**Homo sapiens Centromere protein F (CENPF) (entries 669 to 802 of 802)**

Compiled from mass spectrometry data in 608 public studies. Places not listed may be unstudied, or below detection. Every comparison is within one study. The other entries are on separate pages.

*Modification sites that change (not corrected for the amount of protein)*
• S1726 phosphorylation (P49454): human OVCAR5 ovarian cancer cells | cisplatin for 24 h vs untreated, V5-CT45 cells | 4.1x higher (n=4)
• S1726 phosphorylation (P49454): human U251 glioblastoma cells | 10 µM ALGERNON (72 h) vs untreated | 1.8x higher (n=4)
• S1868 phosphorylation (P49454): human PANC-1 pancreatic carcinoma cells | vvDD-IL2 vaccinia virus infection vs mock | 1.6x higher (n=4)
• S1868 phosphorylation (P49454): human retinal pigment epithelial cells | USP7 inhibitor (4 h) vs untreated | 1.3x higher (n=2)
• S2288 phosphorylation (P49454): human retinal pigment epithelial cells | okadaic acid vs untreated | 1.7x higher (n=3)
• S2417 phosphorylation (P49454): human BT-474 cells | 10% serum (10 min) vs untreated | 2x lower (n=4)
• S242 phosphorylation (P49454): human BT-474 cells | 10% serum (10 min) vs untreated | 3.3x lower (n=4)
• S242 phosphorylation (P49454): human retinal pigment epithelial cells | USP7 inhibitor (2 h) vs untreated | 1.4x higher (n=3)
• S242 phosphorylation (P49454): human retinal pigment epithelial cells | USP7 inhibitor (4 h) vs untreated | 2x higher (n=2)
• S242 phosphorylation (P49454): human retinal pigment epithelial cells | okadaic acid vs untreated | 2.6x higher (n=3)
• S244 phosphorylation (P49454): human retinal pigment epithelial cells | okadaic acid vs untreated | 1.6x higher (n=3)
• S276 phosphorylation (P49454): human BL-2 Burkitt lymphoma cells | 30 min anti-IgM stimulation vs unstimulated, both with DMSO solvent | 1.9x lower (n=2)
• S276 phosphorylation (P49454): human PANC-1 pancreatic carcinoma cells | vvDD-IL2 vaccinia virus infection vs mock | 1.6x lower (n=4)
• S2900 phosphorylation (P49454): human retinal pigment epithelial cells | USP7 inhibitor (2 h) vs untreated | 1.9x higher (n=3)
• S2900 phosphorylation (P49454): human retinal pigment epithelial cells | USP7 inhibitor (4 h) vs untreated | 2.5x higher (n=2)
• S2900 phosphorylation (P49454): human retinal pigment epithelial cells | okadaic acid vs untreated | 1.6x higher (n=3)
• S2900 phosphorylation (P49454): human RPE1 epithelial cells | DYRK1B-SFB overexpression (doxycycline, 36 h) vs DYRK1B control line | 11x lower (n=2)
• S2900 phosphorylation (P49454): human RPE-1 retinal pigment epithelial cells | DYRK1A(WT)-SFB overexpression vs parental | 2.3x lower (n=4)
• S2900 phosphorylation (P49454): human RPE-1 retinal pigment epithelial cells | kinase-dead DYRK1A(K188R)-SFB vs wild-type DYRK1A-SFB overexpression | 2.6x higher (n=4)
• S2900 phosphorylation (P49454): human U251 glioblastoma cells | 10 µM ALGERNON (72 h) vs untreated | 2x higher (n=4)
• S2911 phosphorylation (P49454): human BL-2 Burkitt lymphoma cells | 30 min anti-IgM stimulation vs unstimulated, both with DMSO solvent | 1.6x lower (n=2)
• S2911 phosphorylation (P49454): human RPE1 epithelial cells | DYRK1B-SFB overexpression (doxycycline, 36 h) vs DYRK1B control line | 2x higher (n=2)
• S2911 phosphorylation (P49454): human RPE-1 retinal pigment epithelial cells | DYRK1A(WT)-SFB overexpression vs parental | 2.4x lower (n=4)
• S2911 phosphorylation (P49454): human RPE-1 retinal pigment epithelial cells | kinase-dead DYRK1A(K188R)-SFB vs wild-type DYRK1A-SFB overexpression | 2.7x higher (n=4)
• S2911 phosphorylation (P49454): human U251 glioblastoma cells | 10 µM ALGERNON (72 h) vs untreated | 1.8x higher (n=4)
• S2922 phosphorylation (P49454): human MIA PaCa-2 pancreatic cancer cells | MRTX1257 (24 h) vs DMSO | 2.1x lower (n=4)
• S2922 phosphorylation (P49454): human PANC-1 pancreatic carcinoma cells | vvDD-IL2 vaccinia virus infection vs mock | 1.6x lower (n=4)
• S2922 phosphorylation (P49454): human retinal pigment epithelial cells | okadaic acid vs untreated | 3.1x higher (n=3)
• S2998 phosphorylation (P49454): human 5637 bladder cancer cells | hypoxia and glucose deprivation vs normoxia and glucose-replete | 2.3x lower (n=3)
• S2998 phosphorylation (P49454): human PANC-1 pancreatic carcinoma cells | vvDD-IL2 vaccinia virus infection vs mock | 1.8x lower (n=4)
• S2998 phosphorylation (P49454): human RPE1 epithelial cells | DYRK1B-SFB overexpression (doxycycline, 36 h) vs DYRK1B control line | 3.4x lower (n=2)
• S3023 phosphorylation (P49454): human 5637 bladder cancer cells | hypoxia and glucose deprivation vs normoxia and glucose-replete | 3.9x lower (n=3)
• S3023 phosphorylation (P49454): human BL-2 Burkitt lymphoma cells | 30 min anti-IgM stimulation vs unstimulated, both with DMSO solvent | 1.8x lower (n=2)
• S3023 phosphorylation (P49454): human HCT116 cells | Salmonella infection (30 min) vs uninfected | 1.6x lower (n=3)
• S3023 phosphorylation (P49454): human HCT116 cells | Salmonella infection (2 h) vs uninfected | 2.1x lower (n=3)
• S3023 phosphorylation (P49454): human Jurkat T cells | activation for 18 h vs unstimulated | 1.6x higher (n=3)
• S3023 phosphorylation (P49454): human MIA PaCa-2 pancreatic cancer cells | MRTX1257 (24 h) vs DMSO | 1.9x lower (n=4)
• S3023 phosphorylation (P49454): human OE19 oesophageal adenocarcinoma cells | lapatinib (24 h) vs DMSO | 8.4x higher (n=3)
• S3023 phosphorylation (P49454): human PANC-1 pancreatic carcinoma cells | vvDD-IL2 vaccinia virus infection vs mock | 1.8x lower (n=4)
• S3023 phosphorylation (P49454): human pancreatic ductal adenocarcinoma cells | copanlisib (24 h) vs vehicle control (24 h) | 2.8x lower (n=3)
• S3023 phosphorylation (P49454): human pancreatic ductal adenocarcinoma cells | copanlisib plus subasumstat (24 h) vs vehicle control (24 h) | 2.4x lower (n=3)
• S3023 phosphorylation (P49454): human RPE1 epithelial cells | DYRK1B-SFB overexpression (doxycycline, 36 h) vs DYRK1B control line | 3x lower (n=2)
• S3023 phosphorylation (P49454): human RPE-1 retinal pigment epithelial cells | DYRK1A(WT)-SFB overexpression vs parental | 6x lower (n=4)
• S3023 phosphorylation (P49454): human RPE-1 retinal pigment epithelial cells | kinase-dead DYRK1A(K188R)-SFB vs wild-type DYRK1A-SFB overexpression | 6x higher (n=4)
• S3023 phosphorylation (P49454): human pluripotent stem cells differentiating into cerebral organoids | 8 days vs 0 min of differentiation | 1.3x lower (n=4)
• S3023 phosphorylation (P49454): human SW837 colorectal cancer cells | MRTX1257 (24 h) vs DMSO | 1.5x lower (n=4)
• S3023 phosphorylation (P49454): human SW837 colorectal cancer cells | MRTX1257 (72 h) vs DMSO | 2.1x lower (n=4)
• S3026 phosphorylation (P49454): human PANC-1 pancreatic carcinoma cells | vvDD-IL2 vaccinia virus infection vs mock | 1.9x higher (n=4)
• S3026 phosphorylation (P49454): human RPE-1 retinal pigment epithelial cells | DYRK1A(WT)-SFB overexpression vs parental | 1.4x lower (n=4)
• S3054 phosphorylation (P49454): human BE(2)-C MYCN-amplified neuroblastoma cells | vincristine vs untreated | 2.3x higher (n=3)
• S3054 phosphorylation (P49454): human BL-2 Burkitt lymphoma cells | 30 min anti-IgM stimulation vs unstimulated, both with DMSO solvent | 1.7x higher (n=2)
• S3054 phosphorylation (P49454): human NCI-H358 lung cancer cells | MRTX1257 (24 h) vs DMSO | 1.3x lower (n=4)
• S3054 phosphorylation (P49454): human HCT116 cells | Salmonella infection (30 min) vs uninfected | 1.7x higher (n=3)
• S3054 phosphorylation (P49454): human HCT116 cells | Salmonella infection (2 h) vs uninfected | 1.9x higher (n=3)
• S3054 phosphorylation (P49454): human Jurkat T cells | activation for 18 h vs unstimulated | 1.6x higher (n=3)
• S3054 phosphorylation (P49454): human MDA-MB-231 breast cancer cells | 500 nM HSND80 (24 h) vs DMSO | 1.9x lower (n=4)
• S3054 phosphorylation (P49454): human MIA PaCa-2 pancreatic cancer cells | MRTX1257 (24 h) vs DMSO | 1.7x lower (n=4)
• S3054 phosphorylation (P49454): human OVCAR5 ovarian cancer cells | cisplatin for 24 h vs untreated, V5 control cells | quantified only in V5 cisplatin 24h (n=4)
• S3054 phosphorylation (P49454): human PANC-1 pancreatic carcinoma cells | vvDD-IL2 vaccinia virus infection vs mock | 1.4x higher (n=4)
• S3054 phosphorylation (P49454): human pancreatic ductal adenocarcinoma cells | copanlisib plus subasumstat (24 h) vs vehicle control (24 h) | 1.7x lower (n=3)
• S3054 phosphorylation (P49454): human retinal pigment epithelial cells | USP7 inhibitor (2 h) vs untreated | 1.8x higher (n=3)
• S3054 phosphorylation (P49454): human retinal pigment epithelial cells | USP7 inhibitor (4 h) vs untreated | 2.1x higher (n=2)
• S3054 phosphorylation (P49454): human RPE-1 retinal pigment epithelial cells | DYRK1A(WT)-SFB overexpression vs parental | 2.4x lower (n=4)
• S3054 phosphorylation (P49454): human RPE-1 retinal pigment epithelial cells | kinase-dead DYRK1A(K188R)-SFB vs wild-type DYRK1A-SFB overexpression | 3.2x higher (n=4)
• S3054 phosphorylation (P49454): human SW-480 colorectal adenocarcinoma cells | LB-100 (4 µM, 12 h) vs untreated | 1.5x higher (n=4)
• S3054 phosphorylation (P49454): human U251 glioblastoma cells | 10 µM L41 (72 h) vs untreated | 1.7x higher (n=4)
• S3054 phosphorylation (P49454): human U251 glioblastoma cells | 10 µM ALGERNON (72 h) vs untreated | 2.5x higher (n=4)
• S3079 phosphorylation (P49454): human DLD-1 cells | 10% serum (10 min) vs untreated | 1.7x higher (n=4)
• S3079 phosphorylation (P49454): FACS-sorted erythroid cells from in vitro differentiation of human CD34+ hematopoietic stem and progenitor cells | orthochromatic stage vs polychromatophilic stage | 3x lower (n=4)
• S3079 phosphorylation (P49454): human Jurkat T cells | activation for 15 min vs unstimulated | 2.5x higher (n=3)
• S3079 phosphorylation (P49454): human Jurkat T cells | activation for 6 h vs unstimulated | 2.5x higher (n=3)
• S3079 phosphorylation (P49454): human MIA PaCa-2 pancreatic cancer cells | MRTX1257 (24 h) vs DMSO | 1.6x lower (n=4)
• S3079 phosphorylation (P49454): human OVCAR5 ovarian cancer cells | cisplatin for 24 h vs untreated, V5 control cells | 4x higher (n=4)
• S3079 phosphorylation (P49454): human retinal pigment epithelial cells | USP7 inhibitor (2 h) vs untreated | 1.7x higher (n=3)
• S3079 phosphorylation (P49454): human retinal pigment epithelial cells | USP7 inhibitor (4 h) vs untreated | 2x higher (n=2)
• S3079 phosphorylation (P49454): human RPE1 epithelial cells | DYRK1B-SFB overexpression (doxycycline, 36 h) vs DYRK1B control line | 2.9x lower (n=2)
• S3079 phosphorylation (P49454): human U251 glioblastoma cells | 10 µM ALGERNON (72 h) vs untreated | 2.1x higher (n=4)
• S3079 phosphorylation (P49454): human U2OS osteosarcoma cells | ionizing irradiation vs untreated, RNA-Bee lysis | 1.8x lower (n=3)
• S3083 phosphorylation (P49454): human 59M ovarian cancer cells | CT45 siRNA vs control siRNA, untreated | 2x higher (n=4)
• S3083 phosphorylation (P49454): human BL-2 Burkitt lymphoma cells | 30 min anti-IgM stimulation vs unstimulated, both with DMSO solvent | 2.2x lower (n=2)
• S3083 phosphorylation (P49454): FACS-sorted erythroid cells from in vitro differentiation of human CD34+ hematopoietic stem and progenitor cells | orthochromatic stage vs polychromatophilic stage | 3.5x lower (n=4)
• S3083 phosphorylation (P49454): human HCT116 cells | Salmonella infection (2 h) vs uninfected | 3.5x lower (n=3)
• S3083 phosphorylation (P49454): human MIA PaCa-2 cells | 10% serum (10 min) vs untreated | 78x lower (n=4)
• S3083 phosphorylation (P49454): human OVCAR5 ovarian cancer cells | cisplatin for 24 h vs untreated, V5 control cells | 2.9x higher (n=4)
• S3083 phosphorylation (P49454): human OVCAR5 ovarian cancer cells | cisplatin for 24 h vs untreated, V5-CT45 cells | 4x higher (n=4)
• S3083 phosphorylation (P49454): human SW-480 colorectal adenocarcinoma cells | LB-100 (4 µM, 12 h) vs untreated | 3.1x higher (n=4)
• S3083 phosphorylation (P49454): human U251 glioblastoma cells | 10 µM ALGERNON (72 h) vs untreated | 2x higher (n=4)
• S796 phosphorylation (P49454): human DLD-1 cells | 10% serum (10 min) vs untreated | 2.4x lower (n=4)
• S821 phosphorylation (P49454): human MIA PaCa-2 pancreatic cancer cells | MRTX1257 (24 h) vs DMSO | 1.8x lower (n=4)
• S821 phosphorylation (P49454): human RPE1 epithelial cells | DYRK1B-SFB overexpression (doxycycline, 36 h) vs DYRK1B control line | 5.2x lower (n=2)
• S821 phosphorylation (P49454): human RPE-1 retinal pigment epithelial cells | kinase-dead DYRK1A(K188R)-SFB vs wild-type DYRK1A-SFB overexpression | 4.3x higher (n=4)
• S821 phosphorylation (P49454): human SW-480 colorectal adenocarcinoma cells | LB-100 (4 µM, 12 h) vs untreated | 1.7x higher (n=4)
• S821 phosphorylation (P49454): human U251 glioblastoma cells | 10 µM ALGERNON (72 h) vs untreated | 2.1x higher (n=4)
• S834 phosphorylation (P49454): human DLD-1 cells | 10% serum (10 min) vs untreated | 2.4x higher (n=4)
• S834 phosphorylation (P49454): human HaCaT cells | 10% serum (10 min) vs untreated | 3.1x higher (n=4)
• S834 phosphorylation (P49454): human PANC-1 pancreatic carcinoma cells | vvDD-IL2 vaccinia virus infection vs mock | 1.5x higher (n=4)
• S834 phosphorylation (P49454): human retinal pigment epithelial cells | USP7 inhibitor (2 h) vs untreated | 2.5x higher (n=3)
• S834 phosphorylation (P49454): human retinal pigment epithelial cells | USP7 inhibitor (4 h) vs untreated | 2.3x higher (n=2)
• S834 phosphorylation (P49454): human retinal pigment epithelial cells | okadaic acid vs untreated | 2.7x higher (n=3)
• S834 phosphorylation (P49454): human RPE-1 retinal pigment epithelial cells | DYRK1A(WT)-SFB overexpression vs parental | 2.7x lower (n=4)
• S834 phosphorylation (P49454): human RPE-1 retinal pigment epithelial cells | kinase-dead DYRK1A(K188R)-SFB vs wild-type DYRK1A-SFB overexpression | 2.7x higher (n=4)
• S876 phosphorylation (P49454): human BL-2 Burkitt lymphoma cells | 30 min anti-IgM stimulation vs unstimulated, both with DMSO solvent | 1.6x lower (n=2)
• T144 phosphorylation (P49454): human OVCAR5 ovarian cancer cells | cisplatin for 24 h vs untreated, V5 control cells | 2x higher (n=4)
• T144 phosphorylation (P49454): human U251 glioblastoma cells | 10 µM ALGERNON (72 h) vs untreated | 2.4x higher (n=4)
• T154 phosphorylation (P49454): human BL-2 Burkitt lymphoma cells | 30 min anti-IgM stimulation vs unstimulated, both with DMSO solvent | 2.8x lower (n=2)
• T154 phosphorylation (P49454): human MIA PaCa-2 pancreatic cancer cells | MRTX1257 (24 h) vs DMSO | 2x lower (n=4)
• T154 phosphorylation (P49454): human PANC-1 pancreatic carcinoma cells | vvDD-IL2 vaccinia virus infection vs mock | 1.5x lower (n=4)
• T154 phosphorylation (P49454): human RPE-1 retinal pigment epithelial cells | DYRK1A(WT)-SFB overexpression vs parental | 2.2x lower (n=4)
• T154 phosphorylation (P49454): human RPE-1 retinal pigment epithelial cells | kinase-dead DYRK1A(K188R)-SFB vs wild-type DYRK1A-SFB overexpression | 2.7x higher (n=4)
• T1541 phosphorylation (P49454): human HaCaT cells | 10% serum (10 min) vs untreated | 9.9x lower (n=4)
• T1541 phosphorylation (P49454): human pancreatic ductal adenocarcinoma cells | copanlisib plus subasumstat (24 h) vs vehicle control (24 h) | 1.9x lower (n=3)
• T1541 phosphorylation (P49454): human SW-480 colorectal adenocarcinoma cells | LB-100 (4 µM, 12 h) vs untreated | 2.2x higher (n=4)
• T1685 phosphorylation (P49454): human BT-474 cells | 10% serum (10 min) vs untreated | 10x lower (n=4)
• T253 phosphorylation (P49454): human BL-2 Burkitt lymphoma cells | 30 min anti-IgM stimulation vs unstimulated, both with DMSO solvent | 1.6x lower (n=2)
• T253 phosphorylation (P49454): human PANC-1 pancreatic carcinoma cells | vvDD-IL2 vaccinia virus infection vs mock | 1.6x lower (n=4)
• T253 phosphorylation (P49454): human U251 glioblastoma cells | 10 µM ALGERNON (72 h) vs untreated | 3.4x higher (n=4)
• T2946 phosphorylation (P49454): human BL-2 Burkitt lymphoma cells | 30 min anti-IgM stimulation vs unstimulated, both with DMSO solvent | 3.8x lower (n=2)
• T2949 phosphorylation (P49454): human OVCAR5 ovarian cancer cells | cisplatin for 24 h vs untreated, V5-CT45 cells | 1.5x higher (n=4)
• T2997 phosphorylation (P49454): human BL-2 Burkitt lymphoma cells | 30 min anti-IgM stimulation vs unstimulated, both with DMSO solvent | 2.5x lower (n=2)
• T2997 phosphorylation (P49454): human NCI-H358 lung cancer cells | MRTX1257 (24 h) vs DMSO | 1.4x lower (n=4)
• T2997 phosphorylation (P49454): human MIA PaCa-2 pancreatic cancer cells | MRTX1257 (24 h) vs DMSO | 2.1x lower (n=4)
• T2997 phosphorylation (P49454): human SW837 colorectal cancer cells | MRTX1257 (24 h) vs DMSO | 1.4x lower (n=4)
• T2997 phosphorylation (P49454): human SW837 colorectal cancer cells | MRTX1257 (72 h) vs DMSO | 1.8x lower (n=4)
• T3060 phosphorylation (P49454): human retinal pigment epithelial cells | USP7 inhibitor (2 h) vs untreated | 1.7x higher (n=3)
• T3060 phosphorylation (P49454): human retinal pigment epithelial cells | USP7 inhibitor (4 h) vs untreated | 2x higher (n=2)
• T3081 phosphorylation (P49454): human BL-2 Burkitt lymphoma cells | 30 min anti-IgM stimulation vs unstimulated, both with DMSO solvent | 1.6x lower (n=2)
• T3081 phosphorylation (P49454): human NCI-H358 lung cancer cells | MRTX1257 (24 h) vs DMSO | 1.5x lower (n=4)
• T3081 phosphorylation (P49454): human SW-480 colorectal adenocarcinoma cells | LB-100 (4 µM, 12 h) vs untreated | 2.8x higher (n=4)
• Y158 phosphotyrosine (P49454): human TMD8 lymphoma cells expressing BTK | BTK L528W vs wild-type BTK, both DMSO-treated | 1.3x lower (n=2)
• Y158 phosphotyrosine (P49454): human TMD8 lymphoma cells expressing BTK | pirtobrutinib vs DMSO in wild-type BTK cells | 1.4x lower (n=2)
• Y158 phosphotyrosine (P49454): human TMD8 lymphoma cells expressing BTK | pirtobrutinib vs DMSO in BTK L528W cells | 1.4x lower (n=3)
• Y1848 phosphotyrosine (P49454): human TMD8 lymphoma cells expressing BTK | BTK L528W vs wild-type BTK, both DMSO-treated | 1.3x higher (n=2)
• Y1848 phosphotyrosine (P49454): human TMD8 lymphoma cells expressing BTK | pirtobrutinib vs DMSO in wild-type BTK cells | 2.4x higher (n=2)
• Y1848 phosphotyrosine (P49454): human TMD8 lymphoma cells expressing BTK | pirtobrutinib vs DMSO in BTK L528W cells | 1.5x higher (n=3)